## Xenopus tropicalis Protein disulfide-isomerase A4 (pdia4)

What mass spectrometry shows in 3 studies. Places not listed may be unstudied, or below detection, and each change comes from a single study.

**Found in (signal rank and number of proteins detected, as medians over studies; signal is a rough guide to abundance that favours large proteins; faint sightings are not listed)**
* embryo — rank 170 of 1900 (1 study)
* back skin — rank 620 of 2100 (1 study)
* toe tip — rank 800 of 2300 (1 study)
* toe tip with claw — rank 910 of 2100 (1 study)

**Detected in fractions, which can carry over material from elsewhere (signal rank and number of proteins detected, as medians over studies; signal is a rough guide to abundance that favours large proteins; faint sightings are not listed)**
* skin, stratum corneum — rank 250 of 1200 (1 study)